GlcCer 42:2

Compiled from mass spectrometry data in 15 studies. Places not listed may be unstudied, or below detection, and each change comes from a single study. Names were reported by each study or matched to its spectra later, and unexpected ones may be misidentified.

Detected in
blood plasma (Homo sapiens): 2 studies
peritoneal macrophages (Mus musculus): 2 studies
bone marrow-derived macrophages (Mus musculus): 2 studies
duodenum (Canis lupus familiaris): 1 study
ileum (Canis lupus familiaris): 1 study
colon (Canis lupus familiaris): 1 study
rectum (Canis lupus familiaris): 1 study
MDA-MB-468 cells (Homo sapiens): 1 study
blood serum (Homo sapiens): 1 study
urine (Homo sapiens): 1 study
kidney (Homo sapiens): 1 study
K562 cells (Homo sapiens): 1 study
Hep3B cells (Homo sapiens): 1 study
gastric antrum (Mus musculus): 1 study
gastric corpus (Mus musculus): 1 study
lung airways (Mus musculus): 1 study
blood serum (Mus musculus): 1 study
blood serum (Mus musculus with Toxoplasma gondii): 1 study

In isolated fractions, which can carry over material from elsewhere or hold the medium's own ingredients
culture medium (Cricetulus griseus): 1 study
gastric antrum, isolated glands (Mus musculus): 1 study
gastric corpus, isolated glands (Mus musculus): 1 study

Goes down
human urine; focal segmental glomerulosclerosis vs healthy: 3.7× (n=9)